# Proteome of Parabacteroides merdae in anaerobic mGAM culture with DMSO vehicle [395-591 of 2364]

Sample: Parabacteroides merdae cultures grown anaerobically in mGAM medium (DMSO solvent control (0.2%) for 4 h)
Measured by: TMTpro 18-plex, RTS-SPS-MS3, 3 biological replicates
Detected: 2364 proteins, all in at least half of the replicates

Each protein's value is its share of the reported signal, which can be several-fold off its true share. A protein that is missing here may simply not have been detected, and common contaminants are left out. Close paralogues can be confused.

| rank | gene name | accession | description | amount (%) |
| --- | --- | --- | --- | --- |
| 395 | PARMER_02995 | A7AHU3 | Kinase, PfkB family | 0.083 |
| 396 | pyrE | A7ADH6 | Orotate phosphoribosyltransferase | 0.083 |
| 397 | rplJ | A7AD67 | 50S ribosomal protein L10 | 0.083 |
| 398 | map | A7AJY9 | Methionine aminopeptidase | 0.083 |
| 399 | PARMER_03693 | A7AJS6 | Succinate CoA transferase | 0.083 |
| 400 | gyrB | A7ADR6 | DNA gyrase subunit B | 0.083 |
| 401 | sppA | A7A9P6 | Signal peptide peptidase SppA, 67K type | 0.083 |
| 402 | PARMER_00899 | A7ABZ1 | OmpA family protein | 0.083 |
| 403 | PARMER_03244 | A7AII8 | Peptidase, S9A/B/C family, catalytic domain protein | 0.083 |
| 404 | PARMER_03577 | A7AJG5 | Oxidoreductase, short chain dehydrogenase/reductase family protein | 0.083 |
| 405 | PARMER_00736 | A7ABH8 | Tetratricopeptide repeat protein | 0.083 |
| 406 | ftsZ | A7AIU9 | Cell division protein FtsZ | 0.082 |
| 407 | PARMER_01381 | A7ADA9 | Tetracycline resistance protein TetQ | 0.082 |
| 408 | tig | A7AJU8 | Trigger factor | 0.082 |
| 409 | PARMER_01880 | A7AEP0 | RND transporter, HAE1/HME family, permease protein | 0.082 |
| 410 | PARMER_00568 | A7AB14 | Nucleotide sugar dehydrogenase | 0.082 |
| 411 | PARMER_01364 | A7AD92 | Efflux transporter, RND family, MFP subunit | 0.082 |
| 412 | murC | A7AIV2 | UDP-N-acetylmuramate--L-alanine ligase | 0.082 |
| 413 | PARMER_00620 | A7AB66 | Fumarate hydratase class I | 0.082 |
| 414 | rpsG | A7AJW5 | 30S ribosomal protein S7 | 0.082 |
| 415 | PARMER_03948 | A7AKH7 | DUF4494 domain-containing protein | 0.081 |
| 416 | PARMER_02747 | A7AH47 | Peptidase, S9A/B/C family, catalytic domain protein | 0.081 |
| 417 | PARMER_01764 | A7AEC7 | Tetratricopeptide repeat protein | 0.081 |
| 418 | PARMER_02971 | A7AHR9 | Glycerol-3-phosphate dehydrogenase | 0.081 |
| 419 | pta | A7AJ26 | phosphate acetyltransferase | 0.081 |
| 420 | PARMER_01983 | A7AEZ3 | D-lyxose ketol-isomerase | 0.081 |
| 421 | msrB | A7AFU9 | Multifunctional fusion protein | 0.081 |
| 422 | polA | A7AJL5 | DNA polymerase I | 0.081 |
| 423 | PARMER_01864 | A7AEM4 | Exonuclease, DNA polymerase III, epsilon subunit family | 0.081 |
| 424 | cysS | A7AA53 | Cysteine--tRNA ligase | 0.081 |
| 425 | PARMER_03561 | A7AJF1 | Aspartokinase | 0.081 |
| 426 | fmt | A7AGI2 | Methionyl-tRNA formyltransferase | 0.081 |
| 427 | PARMER_03058 | A7AI05 | Peptidase dimerization domain protein | 0.08 |
| 428 | PARMER_04343 | A7ALK9 | TldD/PmbA family protein | 0.08 |
| 429 | gldL | A7A9V1 | Gliding motility-associated protein GldL | 0.08 |
| 430 | PARMER_04025 | A7AKQ2 | Antioxidant, AhpC/TSA family | 0.08 |
| 431 | tsf | A7ADX4 | Elongation factor Ts | 0.08 |
| 432 | PARMER_01872 | A7AEN2 | Nitroreductase family protein | 0.079 |
| 433 | PARMER_02169 | A7AFH9 | Agmatine deiminase | 0.079 |
| 434 | PARMER_01897 | A7AEQ7 | DUF58 domain-containing protein | 0.079 |
| 435 | PARMER_02915 | A7AHL3 | Peptidase family M13 | 0.079 |
| 436 | PARMER_01512 | A7ADM9 | Formiminotransferase-cyclodeaminase | 0.079 |
| 437 | hup | A7ADN9 | DNA-binding protein HU | 0.079 |
| 438 | PARMER_03335 | A7AIS8 | Tat pathway signal sequence domain protein | 0.079 |
| 439 | PARMER_01307 | A7AD40 | 4Fe-4S binding domain protein | 0.079 |
| 440 | rpmE2 | A7AKF5 | 50S ribosomal protein L31 type B | 0.079 |
| 441 | PARMER_00594 | A7AB40 | TonB-linked outer membrane protein, SusC/RagA family | 0.079 |
| 442 | murE | A7AIV8 | UDP-N-acetylmuramoyl-L-alanyl-D-glutamate--2,6-diaminopimelate ligase | 0.079 |
| 443 | PARMER_01538 | A7ADQ5 | TonB-linked outer membrane protein, SusC/RagA family | 0.079 |
| 444 | PARMER_00222 | A7AA22 | Uncharacterized protein | 0.079 |
| 445 | PARMER_01832 | A7AEJ2 | Glycosyltransferase, group 2 family protein | 0.079 |
| 446 | PARMER_00600 | A7AB46 | Tat pathway signal sequence domain protein | 0.079 |
| 447 | PARMER_02566 | A7AGL9 | Putative formate C-acetyltransferase | 0.079 |
| 448 | argF' | A7AD29 | N-succinylornithine carbamoyltransferase | 0.079 |
| 449 | PARMER_03145 | A7AI90 | Peptidyl-prolyl cis-trans isomerase | 0.078 |
| 450 | PARMER_04266 | A7ALD3 | Sigma-70 region 2 | 0.078 |
| 451 | nqrC | A7AEG0 | Na(+)-translocating NADH-quinone reductase subunit C | 0.078 |
| 452 | rplT | A7AAS7 | 50S ribosomal protein L20 | 0.078 |
| 453 | PARMER_03485 | A7AJ78 | Uncharacterized protein | 0.078 |
| 454 | uxaC | A7A9X4 | Uronate isomerase | 0.078 |
| 455 | PARMER_02189 | A7AFJ9 | AICARFT/IMPCHase bienzyme | 0.078 |
| 456 | PARMER_04092 | A7AKW9 | TonB-linked outer membrane protein, SusC/RagA family | 0.078 |
| 457 | PARMER_01530 | A7ADP7 | Metallo-beta-lactamase domain protein | 0.078 |
| 458 | PARMER_04095 | A7AKX2 | TonB-linked outer membrane protein, SusC/RagA family | 0.077 |
| 459 | PARMER_00601 | A7AB47 | Polygalacturonase (Pectinase) | 0.077 |
| 460 | rpmD | A7AJY6 | 50S ribosomal protein L30 | 0.077 |
| 461 | PARMER_00026 | A7A9H7 | TonB-dependent receptor | 0.077 |
| 462 | PARMER_00224 | A7AA24 | Peptidase dimerization domain protein | 0.077 |
| 463 | hsdR | A7ABG0 | Type I restriction enzyme endonuclease subunit | 0.077 |
| 464 | rnfB | A7AKV1 | Ion-translocating oxidoreductase complex subunit B | 0.077 |
| 465 | PARMER_01976 | A7AEY6 | PQQ enzyme repeat protein | 0.076 |
| 466 | PARMER_00108 | A7A9Q8 | Peptidase, U32 family | 0.076 |
| 467 | PARMER_03591 | A7AJH9 | FtsK/SpoIIIE family protein | 0.076 |
| 468 | PARMER_02858 | A7AHF7 | DUF4493 domain-containing protein | 0.076 |
| 469 | PARMER_00465 | A7AAR2 | Thiamine pyrophosphate enzyme, C-terminal TPP binding domain protein | 0.076 |
| 470 | PARMER_00882 | A7ABX4 | TonB-linked outer membrane protein, SusC/RagA family | 0.076 |
| 471 | zwf | A7AFZ3 | Glucose-6-phosphate 1-dehydrogenase | 0.076 |
| 472 | pyrG | A7AKN0 | CTP synthase | 0.076 |
| 473 | PARMER_03550 | A7AJE0 | ABC transporter, ATP-binding protein | 0.076 |
| 474 | PARMER_03406 | A7AIZ9 | Gingipain domain-containing protein | 0.076 |
| 475 | PARMER_01316 | A7AD49 | Mce/MlaD domain-containing protein | 0.076 |
| 476 | gcvH | A7AA48 | Glycine cleavage system H protein | 0.076 |
| 477 | yaeT | A7ADG8 | Outer membrane protein assembly complex, YaeT protein | 0.076 |
| 478 | PARMER_02483 | A7AGD8 | HDIG domain protein | 0.075 |
| 479 | PARMER_03052 | A7AHZ9 | TonB-dependent receptor | 0.075 |
| 480 | rfbB | A7AAH8 | dTDP-glucose 4,6-dehydratase | 0.075 |
| 481 | folD | A7AC83 | Bifunctional protein FolD | 0.075 |
| 482 | PARMER_01855 | A7AEL5 | Putative endoribonuclease L-PSP | 0.075 |
| 483 | PARMER_01293 | A7AD26 | AMP-binding enzyme | 0.074 |
| 484 | sufD | A7ADU4 | FeS assembly protein SufD | 0.074 |
| 485 | PARMER_03022 | A7AHW9 | DUF5032 domain-containing protein | 0.074 |
| 486 | PARMER_03580 | A7AJG8 | Efflux transporter, RND family, MFP subunit | 0.074 |
| 487 | rplR | A7AJY4 | 50S ribosomal protein L18 | 0.074 |
| 488 | PARMER_01541 | A7ADQ8 | AP endonuclease, family 2 | 0.074 |
| 489 | PARMER_03960 | A7AKI9 | alpha-L-rhamnosidase | 0.074 |
| 490 | PARMER_00869 | A7ABW1 | TonB-linked outer membrane protein, SusC/RagA family | 0.074 |
| 491 | ftsA | A7AIV0 | Cell division protein FtsA | 0.074 |
| 492 | PARMER_02427 | A7AG82 | UPF0597 protein PARMER_02427 | 0.074 |
| 493 | nqrF | A7AEF7 | Na(+)-translocating NADH-quinone reductase subunit F | 0.074 |
| 494 | PARMER_03038 | A7AHY5 | Peptidyl-prolyl cis-trans isomerase, cyclophilin-type | 0.074 |
| 495 | gldN | A7A9V3 | Gliding motility-associated protein GldN | 0.074 |
| 496 | PARMER_02355 | A7AG12 | DUF4861 domain-containing protein | 0.074 |
| 497 | PARMER_00961 | A7AC51 | Peptidase, S41 family | 0.074 |
| 498 | lpxA | A7ABI4 | Acyl-[acyl-carrier-protein]-UDP-N-acetylglucosamine O-acyltransferase | 0.074 |
| 499 | dnaN | A7AEM5 | Beta sliding clamp | 0.074 |
| 500 | PARMER_00717 | A7ABF9 | UvrD-like helicase C-terminal domain-containing protein | 0.074 |
| 501 | PARMER_01410 | A7ADD7 | Transport energizing protein, ExbD/TolR family | 0.073 |
| 502 | PARMER_01489 | A7ADK9 | SagB-type dehydrogenase domain protein | 0.073 |
| 503 | PARMER_00385 | A7AAI2 | Retaining alpha-galactosidase | 0.073 |
| 504 | ligA | A7AET0 | DNA ligase | 0.073 |
| 505 | valS | A7AJ74 | Valine--tRNA ligase | 0.073 |
| 506 | lysS | A7AHS0 | Lysine--tRNA ligase | 0.073 |
| 507 | PARMER_03594 | A7AJI2 | Glycerophosphodiester phosphodiesterase family protein | 0.073 |
| 508 | PARMER_03370 | A7AIW3 | DUF6383 domain-containing protein | 0.072 |
| 509 | dapA | A7AES8 | 4-hydroxy-tetrahydrodipicolinate synthase | 0.072 |
| 510 | PARMER_02131 | A7AFE1 | Putative iron-sulfur cluster-binding protein | 0.072 |
| 511 | infB | A7ADU8 | Translation initiation factor IF-2 | 0.071 |
| 512 | PARMER_01147 | A7ACN0 | ATPase AAA-type core domain-containing protein | 0.071 |
| 513 | ftsY | A7AER2 | Signal recognition particle receptor FtsY | 0.071 |
| 514 | PARMER_02700 | A7AH01 | DUF3823 domain-containing protein | 0.071 |
| 515 | PARMER_02579 | A7AGN1 | Putative esterase | 0.071 |
| 516 | PARMER_03903 | A7AKD2 | PSP1 C-terminal domain protein | 0.071 |
| 517 | PARMER_00219 | A7AA19 | TonB-linked outer membrane protein, SusC/RagA family | 0.071 |
| 518 | PARMER_01112 | A7ACJ6 | Cytochrome C biogenesis protein transmembrane region | 0.071 |
| 519 | rlmN | A7AC29 | 23S rRNA m2A2503 methyltransferase | 0.071 |
| 520 | PARMER_00632 | A7AB78 | Peptidyl-tRNA hydrolase domain protein | 0.071 |
| 521 | rpsI | A7ADX6 | 30S ribosomal protein S9 | 0.071 |
| 522 | PARMER_01130 | A7ACL3 | Bacterial transferase hexapeptide repeat protein | 0.071 |
| 523 | ftsH | A7AKB4 | ATP-dependent zinc metalloprotease FtsH | 0.071 |
| 524 | clpX | A7AJV1 | ATP-dependent Clp protease, ATP-binding subunit ClpX | 0.07 |
| 525 | PARMER_02793 | A7AH92 | Glycosyl hydrolase family 20, catalytic domain protein | 0.07 |
| 526 | PARMER_02831 | A7AHD0 | DUF4254 domain-containing protein | 0.07 |
| 527 | PARMER_01299 | A7AD32 | AMP-binding enzyme | 0.07 |
| 528 | PARMER_01306 | A7AD39 | Peptide-N-glycosidase F N-terminal domain-containing protein | 0.07 |
| 529 | pdxA | A7AC31 | 4-hydroxythreonine-4-phosphate dehydrogenase | 0.07 |
| 530 | thrS | A7AAT1 | Threonine--tRNA ligase | 0.07 |
| 531 | PARMER_01504 | A7ADM4 | Kinase, PfkB family | 0.07 |
| 532 | rplO | A7AJY7 | 50S ribosomal protein L15 | 0.07 |
| 533 | rfbA | A7AAV9 | Glucose-1-phosphate thymidylyltransferase | 0.07 |
| 534 | PARMER_01394 | A7ADC2 | DUF1573 domain-containing protein | 0.07 |
| 535 | ppdK | A7ALR5 | Pyruvate, phosphate dikinase | 0.07 |
| 536 | rpsR | A7AD52 | 30S ribosomal protein S18 | 0.07 |
| 537 | rpsB | A7ADX5 | 30S ribosomal protein S2 | 0.07 |
| 538 | PARMER_01616 | A7ADX9 | DNA-directed DNA polymerase | 0.07 |
| 539 | PARMER_01997 | A7AF07 | LemA family protein | 0.07 |
| 540 | PARMER_03337 | A7AIT0 | Adhesin domain-containing protein | 0.07 |
| 541 | PARMER_03540 | A7AJD0 | SusD family protein | 0.07 |
| 542 | nadA | A7AGY5 | Quinolinate synthase | 0.069 |
| 543 | ftcD | A7ADN1 | glutamate formimidoyltransferase | 0.069 |
| 544 | PARMER_00740 | A7ABI2 | Uncharacterized protein | 0.069 |
| 545 | PARMER_03927 | A7AKF6 | Phosphotransferase enzyme family | 0.069 |
| 546 | PARMER_02149 | A7AFG0 | Beta-galactosidase | 0.069 |
| 547 | PARMER_00969 | A7AC59 | Starch synthase catalytic domain protein | 0.069 |
| 548 | fabH | A7AJQ4 | Beta-ketoacyl-[acyl-carrier-protein] synthase III | 0.069 |
| 549 | PARMER_04157 | A7AL33 | Acyl-CoA dehydrogenase, C-terminal domain protein | 0.069 |
| 550 | PARMER_03020 | A7AHW7 | Putative mannose-6-phosphate isomerase, class I | 0.069 |
| 551 | PARMER_03866 | A7AK97 | SusD family protein | 0.069 |
| 552 | PARMER_03953 | A7AKI2 | Pyridine nucleotide-disulfide oxidoreductase | 0.069 |
| 553 | PARMER_04430 | A7ALU6 | Hsp20/alpha crystallin family protein | 0.069 |
| 554 | nadE | A7AFG7 | Glutamine-dependent NAD(+) synthetase | 0.069 |
| 555 | trpB | A7A9P0 | Tryptophan synthase beta chain | 0.069 |
| 556 | PARMER_02002 | A7AF13 | Efflux transporter, RND family, MFP subunit | 0.069 |
| 557 | PARMER_02220 | A7AFN0 | Peptidase, S9A/B/C family, catalytic domain protein | 0.069 |
| 558 | PARMER_00944 | A7AC36 | Sigma-54 interaction domain protein | 0.069 |
| 559 | thrC | A7AHJ8 | Threonine synthase | 0.069 |
| 560 | PARMER_03147 | A7AI92 | Transcriptional regulator, AsnC family | 0.068 |
| 561 | PARMER_00572 | A7AB18 | DegT/DnrJ/EryC1/StrS aminotransferase family protein | 0.068 |
| 562 | PARMER_02140 | A7AFF0 | histidine kinase | 0.068 |
| 563 | PARMER_03508 | A7AJ99 | Pyruvate phosphate dikinase, PEP/pyruvate binding domain protein | 0.068 |
| 564 | thyA | A7ADB8 | Thymidylate synthase | 0.067 |
| 565 | nagA | A7AKS4 | N-acetylglucosamine-6-phosphate deacetylase | 0.067 |
| 566 | ileS | A7AL72 | Isoleucine--tRNA ligase | 0.067 |
| 567 | PARMER_01856 | A7AEL6 | RNA methyltransferase, TrmH family, group 3 | 0.067 |
| 568 | PARMER_03291 | A7AIN5 | Glycosyl hydrolase family 20, catalytic domain protein | 0.067 |
| 569 | yidC | A7AKM9 | Membrane protein insertase YidC | 0.067 |
| 570 | PARMER_02696 | A7AGZ7 | Arylsulfatase | 0.067 |
| 571 | lepB | A7A9V8 | Signal peptidase I | 0.067 |
| 572 | cutC | A7AKK6 | PF03932 family protein CutC | 0.067 |
| 573 | PARMER_01780 | A7AEE2 | Aminopeptidase P domain protein | 0.067 |
| 574 | PARMER_02996 | A7AHU4 | Uncharacterized protein | 0.066 |
| 575 | PARMER_03289 | A7AIN3 | Outer membrane protein beta-barrel domain-containing protein | 0.066 |
| 576 | prfA | A7ABI8 | Peptide chain release factor 1 | 0.066 |
| 577 | sufC | A7ADU5 | FeS assembly ATPase SufC | 0.066 |
| 578 | PARMER_01922 | A7AET2 | Sulfotransferase domain protein | 0.066 |
| 579 | recJ | A7AGH4 | Single-stranded-DNA-specific exonuclease RecJ | 0.066 |
| 580 | PARMER_02730 | A7AH32 | Oxidoreductase, NAD-binding domain protein | 0.066 |
| 581 | PARMER_03880 | A7AKB1 | ABC transporter, ATP-binding protein | 0.066 |
| 582 | PARMER_00368 | A7AAG7 | Amidohydrolase family protein | 0.066 |
| 583 | rpoB | A7AD65 | DNA-directed RNA polymerase subunit beta | 0.066 |
| 584 | PARMER_03777 | A7AK11 | Peptidase, S9A/B/C family, catalytic domain protein | 0.066 |
| 585 | PARMER_00757 | A7ABJ9 | Outer membrane protein | 0.065 |
| 586 | greA | A7AB72 | Transcription elongation factor GreA | 0.065 |
| 587 | PARMER_03863 | A7AK94 | Plant Basic Secretory Protein | 0.065 |
| 588 | rplP | A7AJX5 | 50S ribosomal protein L16 | 0.065 |
| 589 | PARMER_03100 | A7AI47 | Gliding motility protein SprA N-terminal domain-containing protein | 0.065 |
| 590 | PARMER_00966 | A7AC56 | Glycosyltransferase, group 1 family protein | 0.065 |
| 591 | PARMER_03714 | A7AJU7 | RRM domain-containing protein | 0.065 |